== Vitis vinifera Fe2OG dioxygenase domain-containing protein (VIT_03s0063g01290) ==

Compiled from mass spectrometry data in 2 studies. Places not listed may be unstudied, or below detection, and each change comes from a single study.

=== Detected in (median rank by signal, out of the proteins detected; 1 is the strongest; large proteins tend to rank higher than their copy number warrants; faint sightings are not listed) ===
- berry skin (Vitis vinifera with Vitis labrusca) — no. 220 of 820 (1 study)
- berry mesocarp — no. 940 of 1400 (1 study)

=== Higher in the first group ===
- veraison vs pre-veraison [berry mesocarp of Niagara Rosada grapevine]: 4-fold (n=3)
- post-veraison vs pre-veraison [berry mesocarp of Niagara Rosada grapevine]: 4.1-fold (n=3)